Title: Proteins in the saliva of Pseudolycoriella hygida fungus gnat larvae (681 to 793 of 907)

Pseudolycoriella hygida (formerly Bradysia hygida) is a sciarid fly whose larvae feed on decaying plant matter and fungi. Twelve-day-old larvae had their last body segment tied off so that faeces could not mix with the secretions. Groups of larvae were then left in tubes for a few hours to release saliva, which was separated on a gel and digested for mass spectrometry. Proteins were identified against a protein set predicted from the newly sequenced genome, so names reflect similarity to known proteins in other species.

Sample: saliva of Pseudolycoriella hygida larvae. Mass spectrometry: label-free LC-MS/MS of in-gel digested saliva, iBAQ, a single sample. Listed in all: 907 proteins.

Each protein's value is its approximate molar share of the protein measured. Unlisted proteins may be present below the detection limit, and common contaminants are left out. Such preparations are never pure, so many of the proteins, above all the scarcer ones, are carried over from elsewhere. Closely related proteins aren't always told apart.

{"rank": 681, "gene_or_accession": "Bhyg_17034-RAproteinName:\"SimilartoChymo", "description": "Bhyg_17034-RA protein Name:Similar to Chymotrypsin-2 (Vespa crabro) AED:0.02 eAED:0.02 QI:0", "abundance (ppm)": 27}
{"rank": 682, "gene_or_accession": "Bhyg_12802-RAproteinName:\"SimilartoCELA1", "description": "Bhyg_12802-RA protein Name:Similar to CELA1 Chymotrypsin-like elastase family member 1 (Sus scrofa) AED:0.16 eAED:0.12 QI:42", "abundance (ppm)": 27}
{"rank": 683, "gene_or_accession": "Bhyg_03864-RAproteinName:\"Proteinofunkno", "description": "Bhyg_03864-RA protein Name:Protein of unknown function AED:0.56 eAED:0.72 QI:25", "abundance (ppm)": 27}
{"rank": 684, "gene_or_accession": "Bhyg_10594-RAproteinName:\"SimilartoALDH1", "description": "Bhyg_10594-RA protein Name:Similar to ALDH1A1 Retinal dehydrogenase 1 (Gallus gallus) AED:0.08 eAED:0.08 QI:227", "abundance (ppm)": 27}
{"rank": 685, "gene_or_accession": "Bhyg_06538-RAproteinName:\"SimilartosePyr", "description": "Bhyg_06538-RA protein Name:Similar to se Pyrimidodiazepine synthase (Drosophila melanogaster) AED:0.01 eAED:0.01 QI:295", "abundance (ppm)": 27}
{"rank": 686, "gene_or_accession": "Bhyg_04702-RAproteinName:\"SimilartoNep2N", "description": "Bhyg_04702-RA protein Name:Similar to Nep2 Neprilysin-2 (Drosophila melanogaster) AED:0.04 eAED:0.04 QI:269", "abundance (ppm)": 26}
{"rank": 687, "gene_or_accession": "Bhyg_16079-RAproteinName:\"Proteinofunkno", "description": "Bhyg_16079-RA protein Name:Protein of unknown function AED:0.04 eAED:0.04 QI:133", "abundance (ppm)": 26}
{"rank": 688, "gene_or_accession": "Bhyg_12854-RAproteinName:\"SimilartoVG1-G", "description": "Bhyg_12854-RA protein Name:Similar to VG1-GAMMA Vitellogenin-1 (Ceratitis capitata) AED:0.18 eAED:0.19 QI:55", "abundance (ppm)": 26}
{"rank": 689, "gene_or_accession": "Bhyg_12068-RAproteinName:\"SimilartoeIF3-", "description": "Bhyg_12068-RA protein Name:Similar to eIF3-S7 Eukaryotic translation initiation factor 3 subunit D (Aedes aegypti) AED:0.04 eAED:0.04 QI:232", "abundance (ppm)": 26}
{"rank": 690, "gene_or_accession": "Bhyg_09131-RAproteinName:\"SimilartogdhGl", "description": "Bhyg_09131-RA protein Name:Similar to gdh Glucose 1-dehydrogenase (Bacillus subtilis (strain 168)) AED:0.59 eAED:0.59 QI:0", "abundance (ppm)": 26}
{"rank": 691, "gene_or_accession": "Bhyg_04692-RAproteinName:\"SimilartoXylbX", "description": "Bhyg_04692-RA protein Name:Similar to Xylb Xylulose kinase (Rattus norvegicus) AED:0.30 eAED:0.30 QI:0", "abundance (ppm)": 26}
{"rank": 692, "gene_or_accession": "Bhyg_17117-RAproteinName:\"SimilartoAntig", "description": "Bhyg_17117-RA protein Name:Similar to Antigen 5 like allergen Cul n 1 (Culicoides nubeculosus) AED:0.68 eAED:0.68 QI:0", "abundance (ppm)": 26}
{"rank": 693, "gene_or_accession": "Bhyg_16510-RAproteinName:\"SimilartoSPAC1", "description": "Bhyg_16510-RA protein Name:Similar to SPAC1039.06 D-serine dehydratase (Schizosaccharomyces pombe (strain 972 / ATCC 24843)) AED:0.10 eAED:0.11 QI:0", "abundance (ppm)": 26}
{"rank": 694, "gene_or_accession": "Bhyg_05128-RAproteinName:\"SimilartoywrDG", "description": "Bhyg_05128-RA protein Name:Similar to ywrD Glutathione hydrolase-like YwrD proenzyme (Bacillus subtilis (strain 168)) AED:0.11 eAED:0.12 QI:511", "abundance (ppm)": 26}
{"rank": 695, "gene_or_accession": "Bhyg_13835-RAproteinName:\"SimilartoUbe2l", "description": "Bhyg_13835-RA protein Name:Similar to Ube2l3 Ubiquitin-conjugating enzyme E2 L3 (Mus musculus) AED:0.34 eAED:0.36 QI:118", "abundance (ppm)": 26}
{"rank": 696, "gene_or_accession": "Bhyg_15939-RAproteinName:\"SimilartoEster", "description": "Bhyg_15939-RA protein Name:Similar to Ester hydrolase C11orf54 homolog (Rattus norvegicus) AED:0.12 eAED:0.12 QI:236", "abundance (ppm)": 25}
{"rank": 697, "gene_or_accession": "Bhyg_07090-RAproteinName:\"SimilartoAPN2A", "description": "Bhyg_07090-RA protein Name:Similar to APN2 Aminopeptidase N (Manduca sexta) AED:0.28 eAED:0.10 QI:0", "abundance (ppm)": 25}
{"rank": 698, "gene_or_accession": "Bhyg_09159-RAproteinName:\"SimilartoPa2g4", "description": "Bhyg_09159-RA protein Name:Similar to Pa2g4 Proliferation-associated protein 2G4 (Mus musculus) AED:0.23 eAED:0.23 QI:11", "abundance (ppm)": 25}
{"rank": 699, "gene_or_accession": "Bhyg_17170-RAproteinName:\"Proteinofunkno", "description": "Bhyg_17170-RA protein Name:Protein of unknown function AED:0.48 eAED:0.50 QI:57", "abundance (ppm)": 25}
{"rank": 700, "gene_or_accession": "Bhyg_16004-RAproteinName:\"SimilartoCCT7T", "description": "Bhyg_16004-RA protein Name:Similar to CCT7 T-complex protein 1 subunit eta (Gallus gallus) AED:0.21 eAED:0.21 QI:97", "abundance (ppm)": 25}
{"rank": 701, "gene_or_accession": "Bhyg_16246-RAproteinName:\"SimilartoNARSA", "description": "Bhyg_16246-RA protein Name:Similar to NARS Asparagine--tRNA ligase, cytoplasmic (Bos taurus) AED:0.06 eAED:0.06 QI:69", "abundance (ppm)": 25}
{"rank": 702, "gene_or_accession": "Bhyg_16665-RAproteinName:\"SimilartoGusbB", "description": "Bhyg_16665-RA protein Name:Similar to Gusb Beta-glucuronidase (Mus musculus) AED:0.26 eAED:0.26 QI:5", "abundance (ppm)": 24}
{"rank": 703, "gene_or_accession": "Bhyg_12637-RAproteinName:\"SimilartoEster", "description": "Bhyg_12637-RA protein Name:Similar to Esterase FE4 (Myzus persicae) AED:0.10 eAED:0.19 QI:0", "abundance (ppm)": 24}
{"rank": 704, "gene_or_accession": "Bhyg_16761-RAproteinName:\"SimilartoETFAE", "description": "Bhyg_16761-RA protein Name:Similar to ETFA Electron transfer flavoprotein subunit alpha, mitochondrial (Homo sapiens) AED:0.08 eAED:0.08 QI:128", "abundance (ppm)": 24}
{"rank": 705, "gene_or_accession": "Bhyg_04257-RAproteinName:\"SimilartoNdgNi", "description": "Bhyg_04257-RA protein Name:Similar to Ndg Nidogen (Drosophila melanogaster) AED:0.08 eAED:0.08 QI:0", "abundance (ppm)": 24}
{"rank": 706, "gene_or_accession": "Bhyg_07394-RAproteinName:\"SimilartosePyr", "description": "Bhyg_07394-RA protein Name:Similar to se Pyrimidodiazepine synthase (Drosophila melanogaster) AED:0.08 eAED:0.08 QI:760", "abundance (ppm)": 23}
{"rank": 707, "gene_or_accession": "Bhyg_03837-RAproteinName:\"SimilartoArcn1", "description": "Bhyg_03837-RA protein Name:Similar to Arcn1 Coatomer subunit delta (Rattus norvegicus) AED:0.33 eAED:0.33 QI:105", "abundance (ppm)": 23}
{"rank": 708, "gene_or_accession": "Bhyg_12705-RAproteinName:\"SimilartoQSOX1", "description": "Bhyg_12705-RA protein Name:Similar to QSOX1 Sulfhydryl oxidase 1 (Gallus gallus) AED:0.30 eAED:0.30 QI:0", "abundance (ppm)": 23}
{"rank": 709, "gene_or_accession": "Bhyg_06521-RAproteinName:\"Proteinofunkno", "description": "Bhyg_06521-RA protein Name:Protein of unknown function AED:0.15 eAED:0.17 QI:8", "abundance (ppm)": 23}
{"rank": 710, "gene_or_accession": "Bhyg_09745-RAproteinName:\"Similartoglrx3", "description": "Bhyg_09745-RA protein Name:Similar to glrx3 Glutaredoxin-3 (Xenopus tropicalis) AED:0.04 eAED:0.04 QI:197", "abundance (ppm)": 23}
{"rank": 711, "gene_or_accession": "Bhyg_15345-RAproteinName:\"Similartodhs-2", "description": "Bhyg_15345-RA protein Name:Similar to dhs-27 Uncharacterized oxidoreductase dhs-27 (Caenorhabditis elegans) AED:0.43 eAED:0.43 QI:0", "abundance (ppm)": 23}
{"rank": 712, "gene_or_accession": "Bhyg_10380-RAproteinName:\"SimilartoMlc2M", "description": "Bhyg_10380-RA protein Name:Similar to Mlc2 Myosin regulatory light chain 2 (Drosophila melanogaster) AED:0.10 eAED:0.10 QI:0", "abundance (ppm)": 23}
{"rank": 713, "gene_or_accession": "Bhyg_15737-RAproteinName:\"SimilartoHemoc", "description": "Bhyg_15737-RA protein Name:Similar to Hemocytin (Bombyx mori) AED:0.30 eAED:0.15 QI:0", "abundance (ppm)": 22}
{"rank": 714, "gene_or_accession": "Bhyg_01416-RAproteinName:\"SimilartoCHKAC", "description": "Bhyg_01416-RA protein Name:Similar to CHKA Choline kinase alpha (Homo sapiens) AED:0.32 eAED:0.14 QI:44", "abundance (ppm)": 22}
{"rank": 715, "gene_or_accession": "Bhyg_06925-RAproteinName:\"SimilartoEster", "description": "Bhyg_06925-RA protein Name:Similar to Esterase FE4 (Myzus persicae) AED:0.02 eAED:0.02 QI:0", "abundance (ppm)": 22}
{"rank": 716, "gene_or_accession": "Bhyg_17050-RAproteinName:\"SimilartoslsTi", "description": "Bhyg_17050-RA protein Name:Similar to sls Titin (Drosophila melanogaster) AED:0.00 eAED:0.00 QI:0", "abundance (ppm)": 22}
{"rank": 717, "gene_or_accession": "Bhyg_10913-RAproteinName:\"SimilartoAAEL0", "description": "Bhyg_10913-RA protein Name:Similar to AAEL004076 Ubiquitin-like modifier-activating enzyme 5 (Aedes aegypti) AED:0.02 eAED:0.02 QI:141", "abundance (ppm)": 22}
{"rank": 718, "gene_or_accession": "Bhyg_03959-RAproteinName:\"SimilartoPxdPe", "description": "Bhyg_03959-RA protein Name:Similar to Pxd Peroxidase (Drosophila melanogaster) AED:0.02 eAED:0.02 QI:136", "abundance (ppm)": 21}
{"rank": 719, "gene_or_accession": "Bhyg_03372-RAproteinName:\"SimilartoHIP-R", "description": "Bhyg_03372-RA protein Name:Similar to HIP-R Hsc70-interacting protein 2 (Drosophila melanogaster) AED:0.04 eAED:0.06 QI:0", "abundance (ppm)": 21}
{"rank": 720, "gene_or_accession": "Bhyg_09538-RAproteinName:\"Proteinofunkno", "description": "Bhyg_09538-RA protein Name:Protein of unknown function AED:0.14 eAED:0.10 QI:0", "abundance (ppm)": 21}
{"rank": 721, "gene_or_accession": "Bhyg_08986-RAproteinName:\"Similartonas-4", "description": "Bhyg_08986-RA protein Name:Similar to nas-4 Zinc metalloproteinase nas-4 (Caenorhabditis elegans) AED:0.01 eAED:0.01 QI:424", "abundance (ppm)": 21}
{"rank": 722, "gene_or_accession": "Bhyg_09285-RAproteinName:\"SimilartoVenom", "description": "Bhyg_09285-RA protein Name:Similar to Venom serine carboxypeptidase (Apis mellifera) AED:0.38 eAED:0.38 QI:0", "abundance (ppm)": 21}
{"rank": 723, "gene_or_accession": "Bhyg_09290-RAproteinName:\"Similartoswm-1", "description": "Bhyg_09290-RA protein Name:Similar to swm-1 Serine protease inhibitor swm-1 (Caenorhabditis elegans) AED:0.01 eAED:0.01 QI:84", "abundance (ppm)": 21}
{"rank": 724, "gene_or_accession": "Bhyg_02478-RAproteinName:\"Similartolecti", "description": "Bhyg_02478-RA protein Name:Similar to lectin-37Da C-type lectin 37Da (Drosophila melanogaster) AED:0.39 eAED:0.27 QI:53", "abundance (ppm)": 20}
{"rank": 725, "gene_or_accession": "Bhyg_10711-RAproteinName:\"SimilartoPfdn5", "description": "Bhyg_10711-RA protein Name:Similar to Pfdn5 Probable prefoldin subunit 5 (Drosophila melanogaster) AED:0.16 eAED:0.16 QI:0", "abundance (ppm)": 20}
{"rank": 726, "gene_or_accession": "Bhyg_01644-RAproteinName:\"SimilartoLama1", "description": "Bhyg_01644-RA protein Name:Similar to Lama1 Laminin subunit alpha-1 (Mus musculus) AED:0.38 eAED:0.27 QI:0", "abundance (ppm)": 20}
{"rank": 727, "gene_or_accession": "Bhyg_17235-RAproteinName:\"Proteinofunkno", "description": "Bhyg_17235-RA protein Name:Protein of unknown function AED:0.64 eAED:0.64 QI:0", "abundance (ppm)": 20}
{"rank": 728, "gene_or_accession": "Bhyg_04107-RAproteinName:\"Similartolap3C", "description": "Bhyg_04107-RA protein Name:Similar to lap3 Cytosol aminopeptidase (Xenopus tropicalis) AED:0.25 eAED:0.23 QI:0", "abundance (ppm)": 20}
{"rank": 729, "gene_or_accession": "Bhyg_14180-RAproteinName:\"SimilartoPsmd2", "description": "Bhyg_14180-RA protein Name:Similar to Psmd2 26S proteasome non-ATPase regulatory subunit 2 (Rattus norvegicus) AED:0.01 eAED:0.01 QI:0", "abundance (ppm)": 20}
{"rank": 730, "gene_or_accession": "Bhyg_17301-RAproteinName:\"SimilartodhdhT", "description": "Bhyg_17301-RA protein Name:Similar to dhdh Trans-1,2-dihydrobenzene-1,2-diol dehydrogenase (Danio rerio) AED:0.05 eAED:0.05 QI:223", "abundance (ppm)": 20}
{"rank": 731, "gene_or_accession": "Bhyg_15783-RAproteinName:\"SimilartoHex-t", "description": "Bhyg_15783-RA protein Name:Similar to Hex-t2 Hexokinase type 2 (Drosophila melanogaster) AED:0.24 eAED:0.24 QI:34", "abundance (ppm)": 20}
{"rank": 732, "gene_or_accession": "Bhyg_09810-RAproteinName:\"SimilartoDESI1", "description": "Bhyg_09810-RA protein Name:Similar to DESI1 Desumoylating isopeptidase 1 (Homo sapiens) AED:0.34 eAED:0.19 QI:0", "abundance (ppm)": 19}
{"rank": 733, "gene_or_accession": "Bhyg_03929-RAproteinName:\"SimilartoFasnF", "description": "Bhyg_03929-RA protein Name:Similar to Fasn Fatty acid synthase (Rattus norvegicus) AED:0.04 eAED:0.04 QI:370", "abundance (ppm)": 19}
{"rank": 734, "gene_or_accession": "Bhyg_07681-RAproteinName:\"Similartogadl1", "description": "Bhyg_07681-RA protein Name:Similar to gadl1 Acidic amino acid decarboxylase GADL1 (Fragment) (Xenopus tropicalis) AED:0.29 eAED:0.39 QI:35", "abundance (ppm)": 19}
{"rank": 735, "gene_or_accession": "Bhyg_01652-RAproteinName:\"Proteinofunkno", "description": "Bhyg_01652-RA protein Name:Protein of unknown function AED:0.00 eAED:0.00 QI:458", "abundance (ppm)": 19}
{"rank": 736, "gene_or_accession": "Bhyg_12318-RAproteinName:\"SimilartoC-typ", "description": "Bhyg_12318-RA protein Name:Similar to C-type lectin lectoxin-Lio1 (Erythrolamprus poecilogyrus) AED:0.46 eAED:0.46 QI:19", "abundance (ppm)": 19}
{"rank": 737, "gene_or_accession": "Bhyg_03842-RAproteinName:\"SimilartoGbe11", "description": "Bhyg_03842-RA protein Name:Similar to Gbe1 1,4-alpha-glucan-branching enzyme (Mus musculus) AED:0.16 eAED:0.16 QI:543", "abundance (ppm)": 19}
{"rank": 738, "gene_or_accession": "Bhyg_09141-RAproteinName:\"Proteinofunkno", "description": "Bhyg_09141-RA protein Name:Protein of unknown function AED:0.00 eAED:0.00 QI:211", "abundance (ppm)": 19}
{"rank": 739, "gene_or_accession": "Bhyg_06456-RAproteinName:\"SimilartoCG106", "description": "Bhyg_06456-RA protein Name:Similar to CG10681 KxDL motif-containing protein CG10681 (Drosophila melanogaster) AED:0.18 eAED:0.20 QI:0", "abundance (ppm)": 18}
{"rank": 740, "gene_or_accession": "Bhyg_15016-RAproteinName:\"SimilartoGldGl", "description": "Bhyg_15016-RA protein Name:Similar to Gld Glucose dehydrogenase", "abundance (ppm)": 18}
{"rank": 741, "gene_or_accession": "Bhyg_09034-RAproteinName:\"SimilartoCG500", "description": "Bhyg_09034-RA protein Name:Similar to CG5009 Probable peroxisomal acyl-coenzyme A oxidase 1 (Drosophila melanogaster) AED:0.46 eAED:0.46 QI:0", "abundance (ppm)": 18}
{"rank": 742, "gene_or_accession": "Bhyg_14576-RAproteinName:\"SimilartoCCT2T", "description": "Bhyg_14576-RA protein Name:Similar to CCT2 T-complex protein 1 subunit beta (Bos taurus) AED:0.07 eAED:0.07 QI:267", "abundance (ppm)": 18}
{"rank": 743, "gene_or_accession": "Bhyg_05567-RAproteinName:\"SimilartoCG122", "description": "", "abundance (ppm)": 18}
{"rank": 744, "gene_or_accession": "Bhyg_15619-RAproteinName:\"Similartoacat1", "description": "Bhyg_15619-RA protein Name:Similar to acat1 Acetyl-CoA acetyltransferase, mitochondrial (Xenopus tropicalis) AED:0.02 eAED:0.02 QI:320", "abundance (ppm)": 17}
{"rank": 745, "gene_or_accession": "Bhyg_14474-RAproteinName:\"Proteinofunkno", "description": "Bhyg_14474-RA protein Name:Protein of unknown function AED:0.14 eAED:0.14 QI:560", "abundance (ppm)": 17}
{"rank": 746, "gene_or_accession": "Bhyg_14158-RAproteinName:\"SimilartoTgfbi", "description": "Bhyg_14158-RA protein Name:Similar to Tgfbi Transforming growth factor-beta-induced protein ig-h3 (Mus musculus) AED:0.24 eAED:0.05 QI:0", "abundance (ppm)": 17}
{"rank": 747, "gene_or_accession": "Bhyg_13751-RAproteinName:\"SimilartoAAEL0", "description": "Bhyg_13751-RA protein Name:Similar to AAEL006169 Lysosomal aspartic protease (Aedes aegypti) AED:0.30 eAED:0.30 QI:41", "abundance (ppm)": 17}
{"rank": 748, "gene_or_accession": "Bhyg_11553-RAproteinName:\"SimilartoANPEP", "description": "Bhyg_11553-RA protein Name:Similar to ANPEP Aminopeptidase N (Bos taurus) AED:0.17 eAED:0.22 QI:182", "abundance (ppm)": 17}
{"rank": 749, "gene_or_accession": "Bhyg_16591-RAproteinName:\"Proteinofunkno", "description": "Bhyg_16591-RA protein Name:Protein of unknown function AED:0.36 eAED:0.48 QI:0", "abundance (ppm)": 17}
{"rank": 750, "gene_or_accession": "Bhyg_11979-RAproteinName:\"SimilartoCG123", "description": "Bhyg_11979-RA protein Name:Similar to CG12375 Beta-lactamase-like protein 2 homolog (Drosophila melanogaster) AED:0.07 eAED:0.07 QI:0", "abundance (ppm)": 17}
{"rank": 751, "gene_or_accession": "Bhyg_05856-RAproteinName:\"Proteinofunkno", "description": "Bhyg_05856-RA protein Name:Protein of unknown function AED:0.08 eAED:0.03 QI:33", "abundance (ppm)": 17}
{"rank": 752, "gene_or_accession": "Bhyg_17248-RAproteinName:\"SimilartoRap1R", "description": "Bhyg_17248-RA protein Name:Similar to Rap1 Ras-related protein Rap1 (Drosophila melanogaster) AED:0.33 eAED:0.33 QI:542", "abundance (ppm)": 17}
{"rank": 753, "gene_or_accession": "Bhyg_06629-RAproteinName:\"SimilartoPsmb6", "description": "Bhyg_06629-RA protein Name:Similar to Psmb6 Proteasome subunit beta type-6 (Rattus norvegicus) AED:0.47 eAED:0.47 QI:52", "abundance (ppm)": 16}
{"rank": 754, "gene_or_accession": "Bhyg_13596-RAproteinName:\"SimilartoPRDX6", "description": "Bhyg_13596-RA protein Name:Similar to PRDX6 Peroxiredoxin-6 (Gallus gallus) AED:0.07 eAED:0.07 QI:137", "abundance (ppm)": 16}
{"rank": 755, "gene_or_accession": "Bhyg_04150-RAproteinName:\"SimilartoZincc", "description": "Bhyg_04150-RA protein Name:Similar to Zinc carboxypeptidase (Fragment) (Simulium vittatum) AED:0.16 eAED:0.18 QI:34", "abundance (ppm)": 16}
{"rank": 756, "gene_or_accession": "Bhyg_09857-RAproteinName:\"SimilartoarsMA", "description": "", "abundance (ppm)": 16}
{"rank": 757, "gene_or_accession": "Bhyg_08992-RAproteinName:\"SimilartoNAGAA", "description": "Bhyg_08992-RA protein Name:Similar to NAGA Alpha-N-acetylgalactosaminidase (Gallus gallus) AED:0.03 eAED:0.03 QI:171", "abundance (ppm)": 16}
{"rank": 758, "gene_or_accession": "Bhyg_16339-RAproteinName:\"SimilartoNPEPP", "description": "Bhyg_16339-RA protein Name:Similar to NPEPPS Puromycin-sensitive aminopeptidase (Homo sapiens) AED:0.05 eAED:0.06 QI:997", "abundance (ppm)": 16}
{"rank": 759, "gene_or_accession": "Bhyg_16535-RAproteinName:\"SimilartoPNLIP", "description": "Bhyg_16535-RA protein Name:Similar to PNLIPRP2 Pancreatic lipase-related protein 2 (Cavia porcellus) AED:0.00 eAED:0.00 QI:16", "abundance (ppm)": 16}
{"rank": 760, "gene_or_accession": "Bhyg_02707-RAproteinName:\"SimilartoAnceA", "description": "Bhyg_02707-RA protein Name:Similar to Ance Angiotensin-converting enzyme (Drosophila melanogaster) AED:0.21 eAED:0.22 QI:0", "abundance (ppm)": 16}
{"rank": 761, "gene_or_accession": "Bhyg_04548-RAproteinName:\"SimilartoeIF4A", "description": "Bhyg_04548-RA protein Name:Similar to eIF4A Eukaryotic initiation factor 4A (Drosophila melanogaster) AED:0.15 eAED:0.15 QI:236", "abundance (ppm)": 16}
{"rank": 762, "gene_or_accession": "Bhyg_15047-RAproteinName:\"SimilartoSucla", "description": "Bhyg_15047-RA protein Name:Similar to Sucla2 Succinate--CoA ligase", "abundance (ppm)": 16}
{"rank": 763, "gene_or_accession": "Bhyg_01085-RAproteinName:\"Similartoarpc1", "description": "Bhyg_01085-RA protein Name:Similar to arpc1a-b Actin-related protein 2/3 complex subunit 1A-B (Xenopus laevis) AED:0.47 eAED:0.47 QI:322", "abundance (ppm)": 16}
{"rank": 764, "gene_or_accession": "Bhyg_10475-RAproteinName:\"SimilartoSMPD1", "description": "Bhyg_10475-RA protein Name:Similar to SMPD1 Sphingomyelin phosphodiesterase (Bos taurus) AED:0.27 eAED:0.25 QI:303", "abundance (ppm)": 15}
{"rank": 765, "gene_or_accession": "Bhyg_02260-RAproteinName:\"SimilartoPrepP", "description": "Bhyg_02260-RA protein Name:Similar to Prep Prolyl endopeptidase (Rattus norvegicus) AED:0.14 eAED:0.14 QI:442", "abundance (ppm)": 15}
{"rank": 766, "gene_or_accession": "Bhyg_04003-RAproteinName:\"SimilartoVenom", "description": "Bhyg_04003-RA protein Name:Similar to Venom protease (Bombus pensylvanicus) AED:0.03 eAED:0.03 QI:27", "abundance (ppm)": 15}
{"rank": 767, "gene_or_accession": "Bhyg_14740-RAproteinName:\"SimilartoHEXO2", "description": "Bhyg_14740-RA protein Name:Similar to HEXO2 Beta-hexosaminidase 2 (Arabidopsis thaliana) AED:0.06 eAED:0.06 QI:0", "abundance (ppm)": 15}
{"rank": 768, "gene_or_accession": "Bhyg_02377-RAproteinName:\"SimilartoTreha", "description": "Bhyg_02377-RA protein Name:Similar to Trehalase (Apis mellifera) AED:0.20 eAED:0.23 QI:0", "abundance (ppm)": 15}
{"rank": 769, "gene_or_accession": "Bhyg_00512-RAproteinName:\"Similartoarala", "description": "Bhyg_00512-RA protein Name:Similar to aralar1 Calcium-binding mitochondrial carrier protein Aralar1 (Drosophila melanogaster) AED:0.19 eAED:0.19 QI:0", "abundance (ppm)": 15}
{"rank": 770, "gene_or_accession": "Bhyg_11757-RAproteinName:\"SimilartoNPEPL", "description": "Bhyg_11757-RA protein Name:Similar to NPEPL1 Probable aminopeptidase NPEPL1 (Pongo abelii) AED:0.33 eAED:0.33 QI:0", "abundance (ppm)": 15}
{"rank": 771, "gene_or_accession": "Bhyg_10720-RAproteinName:\"Proteinofunkno", "description": "Bhyg_10720-RA protein Name:Protein of unknown function AED:0.20 eAED:0.28 QI:0", "abundance (ppm)": 14}
{"rank": 772, "gene_or_accession": "Bhyg_12111-RAproteinName:\"SimilartoKYAT3", "description": "Bhyg_12111-RA protein Name:Similar to KYAT3 Kynurenine--oxoglutarate transaminase 3 (Homo sapiens) AED:0.04 eAED:0.06 QI:0", "abundance (ppm)": 14}
{"rank": 773, "gene_or_accession": "Bhyg_00929-RAproteinName:\"SimilartoHacl1", "description": "Bhyg_00929-RA protein Name:Similar to Hacl1 2-hydroxyacyl-CoA lyase 1 (Mus musculus) AED:0.16 eAED:0.16 QI:165", "abundance (ppm)": 14}
{"rank": 774, "gene_or_accession": "Bhyg_04068-RAproteinName:\"SimilartoGSTM1", "description": "Bhyg_04068-RA protein Name:Similar to GSTM1 Glutathione S-transferase B (Cavia porcellus) AED:0.20 eAED:0.41 QI:73", "abundance (ppm)": 14}
{"rank": 775, "gene_or_accession": "Bhyg_09113-RAproteinName:\"Proteinofunkno", "description": "Bhyg_09113-RA protein Name:Protein of unknown function AED:0.00 eAED:0.00 QI:198", "abundance (ppm)": 14}
{"rank": 776, "gene_or_accession": "Bhyg_02886-RAproteinName:\"SimilartoCPVLP", "description": "Bhyg_02886-RA protein Name:Similar to CPVL Probable serine carboxypeptidase CPVL (Pongo abelii) AED:0.12 eAED:0.12 QI:355", "abundance (ppm)": 14}
{"rank": 777, "gene_or_accession": "Bhyg_03537-RAproteinName:\"Similartonas-7", "description": "Bhyg_03537-RA protein Name:Similar to nas-7 Zinc metalloproteinase nas-7 (Caenorhabditis elegans) AED:0.10 eAED:0.15 QI:0", "abundance (ppm)": 14}
{"rank": 778, "gene_or_accession": "Bhyg_07462-RAproteinName:\"SimilartoHDLBP", "description": "Bhyg_07462-RA protein Name:Similar to HDLBP Vigilin (Homo sapiens) AED:0.06 eAED:0.06 QI:148", "abundance (ppm)": 14}
{"rank": 779, "gene_or_accession": "Bhyg_05178-RAproteinName:\"SimilartoPlav_", "description": "", "abundance (ppm)": 14}
{"rank": 780, "gene_or_accession": "Bhyg_02662-RAproteinName:\"Proteinofunkno", "description": "Bhyg_02662-RA protein Name:Protein of unknown function AED:0.88 eAED:0.91 QI:0", "abundance (ppm)": 14}
{"rank": 781, "gene_or_accession": "Bhyg_01641-RAproteinName:\"SimilartoMipp1", "description": "Bhyg_01641-RA protein Name:Similar to Mipp1 Multiple inositol polyphosphate phosphatase 1 (Drosophila melanogaster) AED:0.00 eAED:0.00 QI:156", "abundance (ppm)": 13}
{"rank": 782, "gene_or_accession": "Bhyg_07313-RAproteinName:\"SimilartoPfkAT", "description": "Bhyg_07313-RA protein Name:Similar to Pfk ATP-dependent 6-phosphofructokinase (Drosophila melanogaster) AED:0.20 eAED:0.20 QI:0", "abundance (ppm)": 13}
{"rank": 783, "gene_or_accession": "Bhyg_11838-RAproteinName:\"Similarto26Spr", "description": "Bhyg_11838-RA protein Name:Similar to 26S proteasome regulatory subunit 8 (Manduca sexta) AED:0.07 eAED:0.08 QI:0", "abundance (ppm)": 13}
{"rank": 784, "gene_or_accession": "Bhyg_15816-RAproteinName:\"SimilartomdhMa", "description": "Bhyg_15816-RA protein Name:Similar to mdh Malate dehydrogenase (Pyrococcus abyssi (strain GE5 / Orsay)) AED:0.15 eAED:0.17 QI:27", "abundance (ppm)": 13}
{"rank": 785, "gene_or_accession": "Bhyg_02329-RAproteinName:\"SimilartoElocE", "description": "Bhyg_02329-RA protein Name:Similar to Eloc Elongin-C (Rattus norvegicus) AED:0.01 eAED:0.01 QI:316", "abundance (ppm)": 13}
{"rank": 786, "gene_or_accession": "Bhyg_14866-RAproteinName:\"SimilartoPaoxP", "description": "Bhyg_14866-RA protein Name:Similar to Paox Peroxisomal N(1)-acetyl-spermine/spermidine oxidase (Mus musculus) AED:0.42 eAED:0.43 QI:64", "abundance (ppm)": 12}
{"rank": 787, "gene_or_accession": "Bhyg_02858-RAproteinName:\"SimilartoHel25", "description": "Bhyg_02858-RA protein Name:Similar to Hel25E ATP-dependent RNA helicase WM6 (Drosophila melanogaster) AED:0.40 eAED:0.46 QI:0", "abundance (ppm)": 12}
{"rank": 788, "gene_or_accession": "Bhyg_15788-RAproteinName:\"SimilartoCG122", "description": "", "abundance (ppm)": 12}
{"rank": 789, "gene_or_accession": "Bhyg_11428-RAproteinName:\"SimilartoGA206", "description": "", "abundance (ppm)": 12}
{"rank": 790, "gene_or_accession": "Bhyg_15934-RAproteinName:\"Proteinofunkno", "description": "Bhyg_15934-RA protein Name:Protein of unknown function AED:0.17 eAED:0.17 QI:386", "abundance (ppm)": 12}
{"rank": 791, "gene_or_accession": "Bhyg_13980-RAproteinName:\"SimilartoBifun", "description": "Bhyg_13980-RA protein Name:Similar to Bifunctional 3-phosphoadenosine 5-phosphosulfate synthase (Urechis caupo) AED:0.39 eAED:0.39 QI:284", "abundance (ppm)": 12}
{"rank": 792, "gene_or_accession": "Bhyg_03780-RAproteinName:\"SimilartoDox-A", "description": "Bhyg_03780-RA protein Name:Similar to Dox-A2 Probable 26S proteasome non-ATPase regulatory subunit 3 (Anopheles gambiae) AED:0.30 eAED:0.30 QI:0", "abundance (ppm)": 12}
{"rank": 793, "gene_or_accession": "Bhyg_00919-RAproteinName:\"Similartoacdh-", "description": "Bhyg_00919-RA protein Name:Similar to acdh-6 Probable acyl-CoA dehydrogenase 6 (Caenorhabditis elegans) AED:0.04 eAED:0.04 QI:210", "abundance (ppm)": 12}